## TG 18:0_42:7

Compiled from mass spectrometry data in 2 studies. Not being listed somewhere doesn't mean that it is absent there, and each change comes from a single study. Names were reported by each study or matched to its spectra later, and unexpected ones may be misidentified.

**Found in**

  liver (Mus musculus); 1 study
  liver tumor (Mus musculus); 1 study

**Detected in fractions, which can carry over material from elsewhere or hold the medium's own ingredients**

  SH-SY5Y cells, endolysosomes (Homo sapiens); 1 study

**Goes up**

  liver of adult male C57BL/6N mice | high fat diet vs control diet, both PBS injected | 6.8x (n=4)
  hepatocellular carcinoma tumor tissue of adult male C57BL/6N mice vs liver of adult male C57BL/6N mice | tumor vs adjacent liver, high fat diet with diethylnitrosamine | 4.1x (n=4)